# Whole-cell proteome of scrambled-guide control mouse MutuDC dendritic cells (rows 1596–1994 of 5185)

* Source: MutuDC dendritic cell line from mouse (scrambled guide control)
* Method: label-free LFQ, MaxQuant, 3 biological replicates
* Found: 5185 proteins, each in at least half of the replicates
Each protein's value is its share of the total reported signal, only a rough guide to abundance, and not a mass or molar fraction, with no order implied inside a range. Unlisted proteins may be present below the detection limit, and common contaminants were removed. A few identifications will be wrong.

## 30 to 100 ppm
* Abi1 – Abl interactor 1
* Acadm – Medium-chain specific acyl-CoA dehydrogenase, mitochondrial
* Acadvl – Very long-chain specific acyl-CoA dehydrogenase, mitochondrial
* Acot9/Acot10 – Acyl-coenzyme A thioesterase 9, mitochondrial
* Acp1 – Low molecular weight phosphotyrosine protein phosphatase
* Acsf2 – Medium-chain acyl-CoA ligase ACSF2, mitochondrial
* Acyp1 – Acylphosphatase-1
* Add1 – Alpha-adducin
* Adk – Adenosine kinase
* Adnp – Activity-dependent neuroprotector homeobox protein
* Adpgk – ADP-dependent glucokinase
* Afdn – Afadin
* Akap8 – A-kinase anchor protein 8
* Alcam – CD166 antigen
* Aldoc – Fructose-bisphosphate aldolase C
* Ankle2 – Ankyrin repeat and LEM domain-containing protein 2
* Ankrd13a – Ankyrin repeat domain-containing protein 13A
* Ankrd17 – Ankyrin repeat domain-containing protein 17
* Arf4 – ADP-ribosylation factor 4
* Arfgap2 – ADP-ribosylation factor GTPase-activating protein 2
* Arglu1 – Arginine and glutamate-rich protein 1
* Arhgap17 – Rho GTPase-activating protein 17
* Arhgap45 – Rho GTPase-activating protein 45
* Arih1 – E3 ubiquitin-protein ligase ARIH1
* Arl6ip1 – ADP-ribosylation factor-like protein 6-interacting protein 1
* Arl6ip5 – PRA1 family protein 3
* Arrb1 – Beta-arrestin-1
* Arrb2 – Beta-arrestin-2
* Arsb – Arylsulfatase B
* Asb2 – Ankyrin repeat and SOCS box protein 2
* Asl – Argininosuccinate lyase
* Atad3a – ATPase family AAA domain-containing protein 3A
* Atp2b1 – Plasma membrane calcium-transporting ATPase 1
* Atp5mk – ATP synthase F(0) complex subunit k, mitochondrial
* Atp6v0d1 – V-type proton ATPase subunit d 1
* Atp6v1e1 – V-type proton ATPase subunit E 1
* Atp6v1g1 – V-type proton ATPase subunit G 1
* Bcat1 – Branched-chain-amino-acid aminotransferase, cytosolic
* Bid – BH3-interacting domain death agonist
* Bin1 – Myc box-dependent-interacting protein 1
* Blvra – Biliverdin reductase A
* Brcc3 – Lys-63-specific deubiquitinase BRCC36
* Brd4 – Bromodomain-containing protein 4
* Bri3bp – BRI3-binding protein
* Bysl – Bystin
* Cbx1 – Chromobox protein homolog 1
* Ccar2 – Cell cycle and apoptosis regulator protein 2
* Ccdc12 – Coiled-coil domain-containing protein 12
* Cd36 – Platelet glycoprotein 4
* Cd47 – Leukocyte surface antigen CD47
* Cers5 – Ceramide synthase 5
* Cfp – Properdin
* Chmp1a – Charged multivesicular body protein 1a
* Cip2a – Protein CIP2A
* Cisd2 – CDGSH iron-sulfur domain-containing protein 2
* Clca3a1 – Calcium-activated chloride channel regulator 3A-1
* Clcc1 – Chloride channel CLIC-like protein 1
* Clns1a – Methylosome subunit pICln
* Clpx – ATP-dependent clpX-like chaperone, mitochondrial
* Cltb – Clathrin light chain B
* Cmas – N-acylneuraminate cytidylyltransferase
* Cmtr1 – Cap-specific mRNA (nucleoside-2'-O-)-methyltransferase 1
* Cnot9 – CCR4-NOT transcription complex subunit 9
* Commd9 – COMM domain-containing protein 9
* Cops6 – COP9 signalosome complex subunit 6
* Cops8 – COP9 signalosome complex subunit 8
* Cpsf1 – Cleavage and polyadenylation specificity factor subunit 1
* Cpsf7 – Cleavage and polyadenylation specificity factor subunit 7
* Creb1/Crem/Atf1 – Cyclic AMP-responsive element-binding protein 1
* Crkl – Crk-like protein
* Crlf3 – Cytokine receptor-like factor 3
* Cryz – Quinone oxidoreductase
* Cstb – Cystatin-B
* Cstf3 – Cleavage stimulation factor subunit 3
* Ctbp1 – C-terminal-binding protein 1
* Ctbp2 – C-terminal-binding protein 2
* Ctcf – Transcriptional repressor CTCF
* Ctnna1 – Catenin alpha-1
* Ctsa – Lysosomal protective protein
* Ctsb – Cathepsin B
* Cul3 – Cullin-3
* Cybc1 – Cytochrome b-245 chaperone 1
* Cyc1 – Cytochrome c1, heme protein, mitochondrial
* Cyfip2 – Cytoplasmic FMR1-interacting protein 2
* Cyp20a1 – Cytochrome P450 20A1
* Dad1 – Dolichyl-diphosphooligosaccharide--protein glycosyltransferase subunit DAD1
* Dbt – Lipoamide acyltransferase component of branched-chain alpha-keto acid dehydrogenase complex, mitochondrial
* Ddi2 – Protein DDI1 homolog 2
* Ddx24 – ATP-dependent RNA helicase DDX24
* Ddx41 – Probable ATP-dependent RNA helicase DDX41
* Degs1 – Sphingolipid delta(4)-desaturase DES1
* Dera – Deoxyribose-phosphate aldolase
* Dhx29 – ATP-dependent RNA helicase DHX29
* Dnajc3 – DnaJ homolog subfamily C member 3
* Dohh – Deoxyhypusine hydroxylase
* Dpep2 – Dipeptidase 2
* Dpf2 – Zinc finger protein ubi-d4
* Dynlrb1 – Dynein light chain roadblock-type 1
* Ebna1bp2 – Probable rRNA-processing protein EBP2
* Echs1 – Enoyl-CoA hydratase, mitochondrial
* Edf1 – Endothelial differentiation-related factor 1
* Eif2b5 – Translation initiation factor eIF2B subunit epsilon
* Eif4a2 – Eukaryotic initiation factor 4A-II
* Elac2 – Zinc phosphodiesterase ELAC protein 2
* Eloa – Elongin-A
* Emc2 – ER membrane protein complex subunit 2
* Emd – Emerin
* Eml2 – Echinoderm microtubule-associated protein-like 2
* Eml3 – Echinoderm microtubule-associated protein-like 3
* Ensa – Alpha-endosulfine
* Ep300 – Histone acetyltransferase p300
* Epha2 – Ephrin type-A receptor 2
* Ercc6l – DNA excision repair protein ERCC-6-like
* Esyt2 – Extended synaptotagmin-2
* Ezh2 – Histone-lysine N-methyltransferase EZH2
* Fads2 – Acyl-CoA 6-desaturase
* Fgd3 – FYVE, RhoGEF and PH domain-containing protein 3
* Fip1l1 – Pre-mRNA 3'-end-processing factor FIP1
* Fmr1 – Fragile X messenger ribonucleoprotein 1
* Gar1 – H/ACA ribonucleoprotein complex subunit 1
* Gclm – Glutamate--cysteine ligase regulatory subunit
* Gga1 – ADP-ribosylation factor-binding protein GGA1
* Gigyf2 – GRB10-interacting GYF protein 2
* Glrx – Glutaredoxin-1
* Glyr1 – Cytokine-like nuclear factor N-PAC
* Gmfb – Glia maturation factor beta
* Gmppa – Mannose-1-phosphate guanylyltransferase regulatory subunit alpha
* Gmpr2 – GMP reductase 2
* Gnai3 – Guanine nucleotide-binding protein G(i) subunit alpha-3
* Gnas – Guanine nucleotide-binding protein G(s) subunit alpha isoforms short
* Gng2 – Guanine nucleotide-binding protein G(I)/G(S)/G(O) subunit gamma-2
* Gnl3 – Guanine nucleotide-binding protein-like 3
* Gns – N-acetylglucosamine-6-sulfatase
* Golga2 – Golgin subfamily A member 2
* Golga3 – Golgin subfamily A member 3
* Golga5 – Golgin subfamily A member 5
* Gorasp2 – Golgi reassembly-stacking protein 2
* Gpd1l – Glycerol-3-phosphate dehydrogenase 1-like protein
* Gpsm3 – G-protein-signaling modulator 3
* Gripap1 – GRIP1-associated protein 1
* Grn – Progranulin
* Gtf2f1 – General transcription factor IIF subunit 1
* Hacd2 – Very-long-chain (3R)-3-hydroxyacyl-CoA dehydratase 2
* Hck – Tyrosine-protein kinase HCK
* Hdac2 – Histone deacetylase 2
* Hdac6 – Protein deacetylase HDAC6
* Herc4 – Probable E3 ubiquitin-protein ligase HERC4
* Hk1 – Hexokinase-1
* Hmbs – Porphobilinogen deaminase
* Hmgn1 – Non-histone chromosomal protein HMG-14
* Hmgn5 – High mobility group nucleosome-binding domain-containing protein 5
* Hook3 – Protein Hook homolog 3
* Hpf1 – Histone PARylation factor 1
* Hsdl2 – Hydroxysteroid dehydrogenase-like protein 2
* Iah1 – Isoamyl acetate-hydrolyzing esterase 1 homolog
* Iap – IgE-binding protein
* Idh3g – Isocitrate dehydrogenase [NAD] subunit gamma 1, mitochondrial
* Ifitm3 – Interferon-induced transmembrane protein 3
* Ilkap – Integrin-linked kinase-associated serine/threonine phosphatase 2C
* Incenp – Inner centromere protein
* Itgb7 – Integrin beta-7
* Itm2c – Integral membrane protein 2C
* Itpa – Inosine triphosphate pyrophosphatase
* Jpt1 – Jupiter microtubule associated homolog 1
* Kdm3b – Lysine-specific demethylase 3B
* Kgd4 – Alpha-ketoglutarate dehydrogenase component 4
* Kif15 – Kinesin-like protein KIF15
* Kif23 – Kinesin-like protein KIF23
* Kifc1 – Kinesin-like protein KIFC1
* Klhdc4 – Kelch domain-containing protein 4
* Kpna3 – Importin subunit alpha-4
* Kpna6 – Importin subunit alpha-7
* Lamtor3 – Ragulator complex protein LAMTOR3
* Larp4 – La-related protein 4
* Lin7c – Protein lin-7 homolog C
* Lrba – Lipopolysaccharide-responsive and beige-like anchor protein
* Lsm3 – U6 snRNA-associated Sm-like protein LSm3
* Lsm4 – U6 snRNA-associated Sm-like protein LSm4
* Lsm6 – U6 snRNA-associated Sm-like protein LSm6
* Lss – Lanosterol synthase
* Ly75 – Lymphocyte antigen 75
* Lypla1 – Acyl-protein thioesterase 1
* Lypla2 – Acyl-protein thioesterase 2
* Macf1 – Microtubule-actin cross-linking factor 1, isoforms 1/2/3/4
* Mad1l1 – Mitotic spindle assembly checkpoint protein MAD1
* Mad2l1 – Mitotic spindle assembly checkpoint protein MAD2A
* Map2k2 – Dual specificity mitogen-activated protein kinase kinase 2
* Mapkapk2 – MAP kinase-activated protein kinase 2
* Mat2b – Methionine adenosyltransferase 2 subunit beta
* Mbd3 – Methyl-CpG-binding domain protein 3
* Mix23 – Protein MIX23
* Mndal – Myeloid cell nuclear differentiation antigen-like protein
* Mpc2 – Mitochondrial pyruvate carrier 2
* Mt1 – Metallothionein-1
* Mtatp8 – ATP synthase F(0) complex subunit 8
* Mydgf – Myeloid-derived growth factor
* Naa25 – N-alpha-acetyltransferase 25, NatB auxiliary subunit
* Napsa – Napsin-A
* Nav1 – Neuron navigator 1
* Naxd – ATP-dependent (S)-NAD(P)H-hydrate dehydratase
* Ndufa12 – NADH dehydrogenase [ubiquinone] 1 alpha subcomplex subunit 12
* Ndufa13 – NADH dehydrogenase [ubiquinone] 1 alpha subcomplex subunit 13
* Ndufa8 – NADH dehydrogenase [ubiquinone] 1 alpha subcomplex subunit 8
* Ndufb10 – NADH dehydrogenase [ubiquinone] 1 beta subcomplex subunit 10
* Ndufs3 – NADH dehydrogenase [ubiquinone] iron-sulfur protein 3, mitochondrial
* Nelfb – Negative elongation factor B
* Nemf – Ribosome quality control complex subunit NEMF
* Nfu1 – NFU1 iron-sulfur cluster scaffold homolog, mitochondrial
* Nip7 – 60S ribosome subunit biogenesis protein NIP7 homolog
* Nipbl – Nipped-B-like protein
* Nisch – Nischarin
* Nit1 – Deaminated glutathione amidase
* Nmi – N-myc-interactor
* Nmral1 – NmrA-like family domain-containing protein 1
* Noc2l – Nucleolar complex protein 2 homolog
* Nol6 – Nucleolar protein 6
* Nop16 – Nucleolar protein 16
* Notch2 – Neurogenic locus notch homolog protein 2
* Nr2c2ap – Nuclear receptor 2C2-associated protein
* Nrbp1 – Nuclear receptor-binding protein
* Nudcd2 – NudC domain-containing protein 2
* Nufip2 – FMR1-interacting protein NUFIP2
* Nup107 – Nuclear pore complex protein Nup107
* Nup35 – Nucleoporin NUP35
* Nup54 – Nuclear pore complex protein Nup54
* Oga – Protein O-GlcNAcase
* Opa1 – Dynamin-like GTPase OPA1, mitochondrial
* Otulinl – Inactive ubiquitin thioesterase OTULINL
* P10404 – MLV-related proviral Env polyprotein
* Pacs1 – Phosphofurin acidic cluster sorting protein 1
* Pafah1b2 – Platelet-activating factor acetylhydrolase IB subunit alpha2
* Pak1 – Serine/threonine-protein kinase PAK 1
* Pals2 – Protein PALS2
* Papss1 – Bifunctional 3'-phosphoadenosine 5'-phosphosulfate synthase 1
* Parvg – Gamma-parvin
* Pc – Pyruvate carboxylase, mitochondrial
* Pcmt1 – Protein-L-isoaspartate(D-aspartate) O-methyltransferase
* Pdlim7 – PDZ and LIM domain protein 7
* Pdxk – Pyridoxal kinase
* Pfdn1 – Prefoldin subunit 1
* Pgam5 – Serine/threonine-protein phosphatase PGAM5, mitochondrial
* Pigs – GPI-anchor transamidase component PIGS
* Pik3r1 – Phosphatidylinositol 3-kinase regulatory subunit alpha
* Plbd2 – Putative phospholipase B-like 2
* Plec – Plectin
* Plekha2 – Pleckstrin homology domain-containing family A member 2
* Plod3 – Multifunctional procollagen lysine hydroxylase and glycosyltransferase LH3
* Pnkp – Bifunctional polynucleotide phosphatase/kinase
* Polr2c – DNA-directed RNA polymerase II subunit RPB3
* Ppfibp1 – Liprin-beta-1
* Ppil1 – Peptidyl-prolyl cis-trans isomerase-like 1
* Ppp2r2a – Serine/threonine-protein phosphatase 2A 55 kDa regulatory subunit B alpha isoform
* Ppp5c – Serine/threonine-protein phosphatase 5
* Ppp6r1 – Serine/threonine-protein phosphatase 6 regulatory subunit 1
* Ppp6r3 – Serine/threonine-protein phosphatase 6 regulatory subunit 3
* Ppwd1 – Peptidylprolyl isomerase domain and WD repeat-containing protein 1
* Prim1 – DNA primase small subunit
* Prim2 – DNA primase large subunit
* Prkaa1 – 5'-AMP-activated protein kinase catalytic subunit alpha-1
* Prkar2b – cAMP-dependent protein kinase type II-beta regulatory subunit
* Prmt5 – Protein arginine N-methyltransferase 5
* Psmg1 – Proteasome assembly chaperone 1
* Psmg3 – Proteasome assembly chaperone 3
* Ptpn1 – Tyrosine-protein phosphatase non-receptor type 1
* Ptrhd1 – Putative peptidyl-tRNA hydrolase PTRHD1
* Pum2 – Pumilio homolog 2
* Pxn – Paxillin
* Qdpr – Dihydropteridine reductase
* Qki – KH domain-containing RNA-binding protein QKI
* Rab35 – Ras-related protein Rab-35
* Rab3gap1 – Rab3 GTPase-activating protein catalytic subunit
* Rab7b – Ras-related protein Rab-7b
* Racgap1 – Rac GTPase-activating protein 1
* Rad23a – UV excision repair protein RAD23 homolog A
* Rad50 – DNA repair protein RAD50
* Ranbp9 – Ran-binding protein 9
* Rbbp5 – Retinoblastoma-binding protein 5
* Rbx1 – E3 ubiquitin-protein ligase RBX1
* Rcor1 – REST corepressor 1
* Retreg1 – Reticulophagy regulator 1
* Rfc4 – Replication factor C subunit 4
* Rheb – GTP-binding protein Rheb
* Rnf40 – E3 ubiquitin-protein ligase BRE1B
* Rock2 – Rho-associated protein kinase 2
* Rpl7l1 – Large ribosomal subunit protein uL30-like 1
* Rprd2 – Regulation of nuclear pre-mRNA domain-containing protein 2
* Rragc – Ras-related GTP-binding protein C
* RtcA – RNA 3'-terminal phosphate cyclase
* S100a13 – Protein S100-A13
* Samm50 – Sorting and assembly machinery component 50 homolog
* Sbds – Ribosome maturation protein SBDS
* Scyl1 – N-terminal kinase-like protein
* Sec23ip – SEC23-interacting protein
* Sel1l – Protein sel-1 homolog 1
* Selenof – Selenoprotein F
* Serpinb8 – Serpin B8
* Sf3b5 – Splicing factor 3B subunit 5
* Sh3pxd2b – SH3 and PX domain-containing protein 2B
* Shcbp1 – SHC SH2 domain-binding protein 1
* Sin3a – Paired amphipathic helix protein Sin3a
* Sipa1 – Signal-induced proliferation-associated protein 1
* Slc25a1 – Tricarboxylate transport protein, mitochondrial
* Smarcb1 – SWI/SNF-related matrix-associated actin-dependent regulator of chromatin subfamily B member 1
* Smarce1 – SWI/SNF-related matrix-associated actin-dependent regulator of chromatin subfamily E member 1
* Snrpb2 – U2 small nuclear ribonucleoprotein B''
* Snrpf – Small nuclear ribonucleoprotein F
* Snx27 – Sorting nexin-27
* Spag7 – Sperm-associated antigen 7
* Spag9 – C-Jun-amino-terminal kinase-interacting protein 4
* Spcs1 – Signal peptidase complex subunit 1
* Spr – Sepiapterin reductase
* Sptlc1 – Serine palmitoyltransferase 1
* Srbd1 – S1 RNA-binding domain-containing protein 1
* Srgap2 – SLIT-ROBO Rho GTPase-activating protein 2
* Srp14 – Signal recognition particle 14 kDa protein
* Srp19 – Signal recognition particle 19 kDa protein
* Srp9 – Signal recognition particle 9 kDa protein
* Srpk1 – SRSF protein kinase 1
* Srsf10 – Serine/arginine-rich splicing factor 10
* Stag2 – Cohesin subunit SA-2
* Stat6 – Signal transducer and transcription activator 6
* Sting1 – Stimulator of interferon genes protein
* Stk10 – Serine/threonine-protein kinase 10
* Stk17b – Serine/threonine-protein kinase 17B
* Stk24 – Serine/threonine-protein kinase 24
* Strn – Striatin
* Stt3b – Dolichyl-diphosphooligosaccharide--protein glycosyltransferase subunit STT3B
* Surf4 – Surfeit locus protein 4
* Sv2a – Synaptic vesicle glycoprotein 2A
* Syk – Tyrosine-protein kinase SYK
* Syne2 – Nesprin-2
* Synj1 – Synaptojanin-1
* Tacc1 – Transforming acidic coiled-coil-containing protein 1
* Tacc3 – Transforming acidic coiled-coil-containing protein 3
* Taok3 – Serine/threonine-protein kinase TAO3
* Tbc1d1 – TBC1 domain family member 1
* Tbce – Tubulin-specific chaperone E
* Tbl1x – F-box-like/WD repeat-containing protein TBL1X
* Tbl3 – Transducin beta-like protein 3
* Tgfb1 – Transforming growth factor beta-1 proprotein
* Tgm2 – Protein-glutamine gamma-glutamyltransferase 2
* Thoc6 – THO complex subunit 6 homolog
* Thop1 – Thimet oligopeptidase
* Timeless – Protein timeless homolog
* Tiprl – TIP41-like protein
* Tm9sf2 – Transmembrane 9 superfamily member 2
* Tm9sf3 – Transmembrane 9 superfamily member 3
* Tmem230 – Transmembrane protein 230
* Tmem43 – Transmembrane protein 43
* Tnfaip8 – Tumor necrosis factor alpha-induced protein 8
* Tomm22 – Mitochondrial import receptor subunit TOM22 homolog
* Tra2a – Transformer-2 protein homolog alpha
* Tradd – Tumor necrosis factor receptor type 1-associated DEATH domain protein
* Trappc3 – Trafficking protein particle complex subunit 3
* Trex1 – Three-prime repair exonuclease 1
* Trir – Telomerase RNA component interacting RNase
* Trpv2 – Transient receptor potential cation channel subfamily V member 2
* Tsg101 – Tumor susceptibility gene 101 protein
* Tsr1 – Pre-rRNA-processing protein TSR1 homolog
* Ttn – Titin
* Tuba1c/Tuba8 – Tubulin alpha-1C chain
* Twf1 – Twinfilin-1
* Txlna – Alpha-taxilin
* Txndc12 – Thioredoxin domain-containing protein 12
* Uap1 – UDP-N-acetylhexosamine pyrophosphorylase
* Uba3 – NEDD8-activating enzyme E1 catalytic subunit
* Ube3a – Ubiquitin-protein ligase E3A
* Ubxn1 – UBX domain-containing protein 1
* Uck2 – Uridine-cytidine kinase 2
* Ufd1 – Ubiquitin recognition factor in ER-associated degradation protein 1
* Unc119 – Protein unc-119 homolog A
* Uqcrb – Cytochrome b-c1 complex subunit 7
* Uqcrh – Cytochrome b-c1 complex subunit 6, mitochondrial
* Usp15 – Ubiquitin carboxyl-terminal hydrolase 15
* Usp39 – Ubiquitin carboxyl-terminal hydrolase 39
* Usp8 – Ubiquitin carboxyl-terminal hydrolase 8
* Utp18 – U3 small nucleolar RNA-associated protein 18 homolog
* Vapb – Vesicle-associated membrane protein-associated protein B
* Vbp1 – Prefoldin subunit 3
* Vcpip1 – Deubiquitinating protein VCPIP1
* Vps11 – Vacuolar protein sorting-associated protein 11 homolog
* Vps25 – Vacuolar protein-sorting-associated protein 25
* Vti1b – Vesicle transport through interaction with t-SNAREs homolog 1B
* Wapl – Wings apart-like protein homolog
* Wasf2 – Actin-binding protein WASF2
* Wbp11 – WW domain-binding protein 11
* Wdr18 – WD repeat-containing protein 18
* Wdr26 – WD repeat-containing protein 26
* Wdr82 – WD repeat-containing protein 82
* Wtap – Pre-mRNA-splicing regulator WTAP
* Xpo7 – Exportin-7
* Ybx3 – Y-box-binding protein 3
* Ykt6 – Synaptobrevin homolog YKT6
* Yme1l1 – ATP-dependent zinc metalloprotease YME1L1
* Ythdf3 – YTH domain-containing family protein 3
* Zfr – Zinc finger RNA-binding protein
* Znf207 – BUB3-interacting and GLEBS motif-containing protein ZNF207
* Zng1 – Zinc-regulated GTPase metalloprotein activator 1
* Zw10 – Centromere/kinetochore protein zw10 homolog